# Cricetulus griseus non-specific serine/threonine protein kinase (I79_007123)

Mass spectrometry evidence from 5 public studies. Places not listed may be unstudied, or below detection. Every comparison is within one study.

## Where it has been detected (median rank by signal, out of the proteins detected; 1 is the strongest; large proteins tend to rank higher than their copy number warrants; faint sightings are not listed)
* CHO-K1 cells  rank 1500 of 4400 (3 studies, 1400 to 1700)
* CHO-K1GS cells  rank 1900 of 4700 (1 study)

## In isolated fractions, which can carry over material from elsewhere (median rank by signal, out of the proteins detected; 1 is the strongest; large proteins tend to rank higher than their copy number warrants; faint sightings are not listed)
* CHO cells, subcellular fractions pooled  rank 1300 of 4600 (1 study)

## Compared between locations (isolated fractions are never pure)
* small extracellular vesicles vs soluble host cell protein, late death phase, in Cricetulus griseus CHO-K1 cells: quantified only in HCP late death (n=2)